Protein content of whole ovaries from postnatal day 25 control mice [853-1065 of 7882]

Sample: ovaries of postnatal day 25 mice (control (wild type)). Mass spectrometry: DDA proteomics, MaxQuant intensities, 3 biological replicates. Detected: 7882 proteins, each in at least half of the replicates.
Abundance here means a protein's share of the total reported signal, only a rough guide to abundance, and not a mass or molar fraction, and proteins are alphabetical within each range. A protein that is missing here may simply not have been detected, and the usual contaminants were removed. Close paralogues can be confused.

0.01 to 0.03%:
- Aars1, Alanine--tRNA ligase, cytoplasmic
- Acad9, Complex I assembly factor ACAD9, mitochondrial
- Acin1, Apoptotic chromatin condensation inducer in the nucleus
- Aco1, Cytoplasmic aconitate hydratase
- Acsbg1, Long-chain-fatty-acid--CoA ligase ACSBG1
- Actl6a, Actin-like protein 6A
- Agrn, Agrin
- Aimp1, Aminoacyl tRNA synthase complex-interacting multifunctional protein 1
- Akr1b8, Aldose reductase-related protein 2
- Alyref, THO complex subunit 4
- Amh, Muellerian-inhibiting factor
- Anxa7, Annexin A7
- Ap2s1, AP-2 complex subunit sigma
- Aprt, Adenine phosphoribosyltransferase
- Arhgap1, Rho GTPase-activating protein 1
- Arhgap28, Rho GTPase-activating protein 28
- Arl3, ADP-ribosylation factor-like protein 3
- Arl8b, ADP-ribosylation factor-like protein 8B
- Arpc1b, Actin-related protein 2/3 complex subunit 1B
- Arpc2, Actin-related protein 2/3 complex subunit 2
- Arpp19, cAMP-regulated phosphoprotein 19
- Asph, Aspartyl/asparaginyl beta-hydroxylase
- Atp1b1, Sodium/potassium-transporting ATPase subunit beta-1
- Atp5mg, ATP synthase F(0) complex subunit g, mitochondrial
- Baz2a, Bromodomain adjacent to zinc finger domain protein 2A
- Bcap31, B-cell receptor-associated protein 31
- Bcat2, Branched-chain-amino-acid aminotransferase, mitochondrial
- Blvrb, Flavin reductase (NADPH)
- Bpgm, Bisphosphoglycerate mutase
- Bsg, Basigin
- Btf3, Transcription factor BTF3
- Btf3l4, Transcription factor BTF3 homolog 4
- Bzw1, eIF5-mimic protein 2
- Cad, Multifunctional protein CAD
- Ccar2, Cell cycle and apoptosis regulator protein 2
- Cd34, Hematopoietic progenitor cell antigen CD34
- Cd99, CD99 antigen
- Cdc42, Cell division control protein 42 homolog
- Cirbp, Cold-inducible RNA-binding protein
- Clpp, ATP-dependent Clp protease proteolytic subunit, mitochondrial
- Cnbp, CCHC-type zinc finger nucleic acid binding protein
- Cnpy2, Protein canopy homolog 2
- Col4a2, Collagen alpha-2(IV) chain
- Copb1, Coatomer subunit beta
- Copb2, Coatomer subunit beta'
- Cops8, COP9 signalosome complex subunit 8
- Copz1, Coatomer subunit zeta-1
- Coro1b, Coronin-1B
- Cotl1, Coactosin-like protein
- Cstb, Cystatin-B
- Cstf2, Cleavage stimulation factor subunit 2
- Ctnnd1, Catenin delta-1
- Cyp11a1, Cholesterol side-chain cleavage enzyme, mitochondrial
- Dad1, Dolichyl-diphosphooligosaccharide--protein glycosyltransferase subunit DAD1
- Dbt, Lipoamide acyltransferase component of branched-chain alpha-keto acid dehydrogenase complex, mitochondrial
- Dcps, m7GpppX diphosphatase
- Dctn2, Dynactin subunit 2
- Ddah2, Putative hydrolase DDAH2
- Ddx19a, ATP-dependent RNA helicase DDX19A
- Ddx42, ATP-dependent RNA helicase DDX42
- Dhfr, Dihydrofolate reductase
- Dhx15, ATP-dependent RNA helicase DHX15
- Dnaja2, DnaJ homolog subfamily A member 2
- Dnpep, Aspartyl aminopeptidase
- Dync1h1, Cytoplasmic dynein 1 heavy chain 1
- Eci1, Enoyl-CoA delta isomerase 1, mitochondrial
- Eci2, Enoyl-CoA delta isomerase 2
- Edc4, Enhancer of mRNA-decapping protein 4
- Edf1, Endothelial differentiation-related factor 1
- Ehd4, EH domain-containing protein 4
- Eif2a, Eukaryotic translation initiation factor 2A
- Eif2s2, Eukaryotic translation initiation factor 2 subunit 2
- Eif3a, Eukaryotic translation initiation factor 3 subunit A
- Eif3b, Eukaryotic translation initiation factor 3 subunit B
- Eif3d, Eukaryotic translation initiation factor 3 subunit D
- Eif3k, Eukaryotic translation initiation factor 3 subunit K
- Erlin2, Erlin-2
- Fbln5, Fibulin-5
- Fen1, Flap endonuclease 1
- Fgg, Fibrinogen gamma chain
- Fn1, Fibronectin
- Foxk1, Forkhead box protein K1
- Gars1, Glycine--tRNA ligase
- GCAB_MOUSE, Ig gamma-2A chain C region secreted form
- Gcsh, Glycine cleavage system H protein, mitochondrial
- Gja1, Gap junction alpha-1 protein
- Glg1, Golgi apparatus protein 1
- Gna11, Guanine nucleotide-binding protein subunit alpha-11
- Gng12, Guanine nucleotide-binding protein G(I)/G(S)/G(O) subunit gamma-12
- Gng5, Guanine nucleotide-binding protein G(I)/G(S)/G(O) subunit gamma-5
- H1-0, Histone H1.0
- Hdgfl3, Hepatoma-derived growth factor-related protein 3
- Hk1, Hexokinase-1
- Hmgn2, Non-histone chromosomal protein HMG-17
- Hprt1, Hypoxanthine-guanine phosphoribosyltransferase
- Hspa1b, Heat shock 70 kDa protein 1B
- Idh3g, Isocitrate dehydrogenase [NAD] subunit gamma 1, mitochondrial
- Ighg1, Ig gamma-1 chain C region secreted form
- Ighg2b, Immunoglobulin heavy constant gamma 2B
- Inpp5f, Phosphatidylinositide phosphatase SAC2
- Ipo5, Importin-5
- Irf2bpl, Probable E3 ubiquitin-protein ligase IRF2BPL
- Itpa, Inosine triphosphate pyrophosphatase
- Ivd, Isovaleryl-CoA dehydrogenase, mitochondrial
- Kpna3, Importin subunit alpha-4
- Lonp1, Lon protease homolog, mitochondrial
- Lrpprc, Leucine-rich PPR motif-containing protein, mitochondrial
- Lsm6, U6 snRNA-associated Sm-like protein LSm6
- Lta4h, Leukotriene A-4 hydrolase
- Luc7l2, Putative RNA-binding protein Luc7-like 2
- Mcm3, DNA replication licensing factor MCM3
- Mcm5, DNA replication licensing factor MCM5
- Mcm7, DNA replication licensing factor MCM7
- Me2, NAD-dependent malic enzyme, mitochondrial
- Metap2, Methionine aminopeptidase 2
- Mrpl12, Large ribosomal subunit protein bL12m
- Mtap, S-methyl-5'-thioadenosine phosphorylase
- Myadm, Myeloid-associated differentiation marker
- Mybbp1a, Myb-binding protein 1A
- Mydgf, Myeloid-derived growth factor
- Nampt, Nicotinamide phosphoribosyltransferase
- Ndufa6, NADH dehydrogenase [ubiquinone] 1 alpha subcomplex subunit 6
- Ndufab1, Acyl carrier protein, mitochondrial
- Ndufb11, NADH dehydrogenase [ubiquinone] 1 beta subcomplex subunit 11, mitochondrial
- Ndufb3, NADH dehydrogenase [ubiquinone] 1 beta subcomplex subunit 3
- Ndufs4, NADH dehydrogenase [ubiquinone] iron-sulfur protein 4, mitochondrial
- Ndufv1, NADH dehydrogenase [ubiquinone] flavoprotein 1, mitochondrial
- Nenf, Neudesin
- Nit2, Omega-amidase NIT2
- Nmral1, NmrA-like family domain-containing protein 1
- Nsun2, RNA cytosine C(5)-methyltransferase NSUN2
- Nt5c, 5'(3')-deoxyribonucleotidase, cytosolic type
- Nudt5, ADP-sugar pyrophosphatase
- Obsl1, Obscurin-like protein 1
- Pak2, Serine/threonine-protein kinase PAK 2
- Pcca, Propionyl-CoA carboxylase alpha chain, mitochondrial
- Pdcd6, Programmed cell death protein 6
- Pdha1, Pyruvate dehydrogenase E1 component subunit alpha, somatic form, mitochondrial
- Pecr, Peroxisomal trans-2-enoyl-CoA reductase
- Pelp1, Proline-, glutamic acid- and leucine-rich protein 1
- Pfdn2, Prefoldin subunit 2
- Pfn2, Profilin-2
- Pin1, Peptidyl-prolyl cis-trans isomerase NIMA-interacting 1
- Pitrm1, Presequence protease, mitochondrial
- Pla2g4c, Cytosolic phospholipase A2 gamma
- Plg, Plasminogen
- Plod2, Procollagen-lysine,2-oxoglutarate 5-dioxygenase 2
- Pofut1, GDP-fucose protein O-fucosyltransferase 1
- Ppic, Peptidyl-prolyl cis-trans isomerase C
- Ppp1ca, Serine/threonine-protein phosphatase PP1-alpha catalytic subunit
- Prelp, Prolargin
- Psmd1, 26S proteasome non-ATPase regulatory subunit 1
- Psmd12, 26S proteasome non-ATPase regulatory subunit 12
- Psmd9, 26S proteasome non-ATPase regulatory subunit 9
- Psme3, Proteasome activator complex subunit 3
- Pspc1, Paraspeckle component 1
- Pzp, Pregnancy zone protein
- Qdpr, Dihydropteridine reductase
- Qki, KH domain-containing RNA-binding protein QKI
- Rab2a, Ras-related protein Rab-2A
- Rab34, Ras-related protein Rab-34
- Rab6a, Ras-related protein Rab-6A
- Rbbp9, Serine hydrolase RBBP9
- Rbpms, RNA-binding protein with multiple splicing
- Rexo2, Oligoribonuclease, mitochondrial
- Rpa2, Replication protein A 32 kDa subunit
- Rpl17, Large ribosomal subunit protein uL22
- Rpl19, Large ribosomal subunit protein eL19
- Rpl34, Large ribosomal subunit protein eL34
- Rpl6, Large ribosomal subunit protein eL6
- Rps29, Small ribosomal subunit protein uS14
- S100a6, Protein S100-A6
- Samm50, Sorting and assembly machinery component 50 homolog
- Sec22b, Vesicle-trafficking protein SEC22b
- Sec23a, Protein transport protein Sec23A
- Sec61a1, Protein transport protein Sec61 subunit alpha isoform 1
- Selenbp1, Methanethiol oxidase
- Sf1, Splicing factor 1
- Sf3a3, Splicing factor 3A subunit 3
- Slc25a11, Mitochondrial 2-oxoglutarate/malate carrier protein
- Slc25a12, Electrogenic aspartate/glutamate antiporter SLC25A12, mitochondrial
- Slc25a13, Electrogenic aspartate/glutamate antiporter SLC25A13, mitochondrial
- Snrpc, U1 small nuclear ribonucleoprotein C
- Snrpf, Small nuclear ribonucleoprotein F
- Snx12, Sorting nexin-12
- Snx2, Sorting nexin-2
- Soat1, Sterol O-acyltransferase 1
- Spcs1, Signal peptidase complex subunit 1
- Srrm2, Serine/arginine repetitive matrix protein 2
- Srrt, Serrate RNA effector molecule homolog
- Srsf9, Serine/arginine-rich splicing factor 9
- Strap, Serine-threonine kinase receptor-associated protein
- Sucla2, Succinate--CoA ligase [ADP-forming] subunit beta, mitochondrial
- Suclg2, Succinate--CoA ligase [GDP-forming] subunit beta, mitochondrial
- Sugt1, Protein SGT1 homolog
- Sumo1, Small ubiquitin-related modifier 1
- Supt5h, Transcription elongation factor SPT5
- Tcea1, Transcription elongation factor A protein 1
- Tgfbi, Transforming growth factor-beta-induced protein ig-h3
- Thbs1, Thrombospondin-1
- Thrap3, Thyroid hormone receptor-associated protein 3
- Timm13, Mitochondrial import inner membrane translocase subunit Tim13
- Timm8a1, Mitochondrial import inner membrane translocase subunit Tim8 A
- Tnpo1, Transportin-1
- Uba2, SUMO-activating enzyme subunit 2
- Uhrf1, E3 ubiquitin-protein ligase UHRF1
- Uqcrq, Cytochrome b-c1 complex subunit 8
- Vars1, Valine--tRNA ligase
- Vps26a, Vacuolar protein sorting-associated protein 26A
- Vps29, Vacuolar protein sorting-associated protein 29
- Vps35, Vacuolar protein sorting-associated protein 35
- Vtn, Vitronectin
- Xpo1, Exportin-1